Sus scrofa MISP3 (A-kinase anchor protein 2 C-terminal domain-containing protein)

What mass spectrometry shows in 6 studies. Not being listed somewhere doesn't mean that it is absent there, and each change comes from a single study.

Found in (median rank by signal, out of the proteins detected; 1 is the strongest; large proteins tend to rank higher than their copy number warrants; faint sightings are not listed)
stomach fundus: rank 960 of 2400 (1 study)
lung: rank 1800 of 6100 (1 study)
lung: rank 1700 of 4600 (1 study)
pancreas: rank 3500 of 6900 (1 study)
pancreatic ductal organoids: rank 4000 of 8300 (1 study)
anterior pituitary cells: rank 4400 of 6400 (1 study)

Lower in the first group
endpoint after lavage and harmful ventilation vs before injury — lung biopsies of anaesthetised Yorkshire pigs — 3.5× (n=2)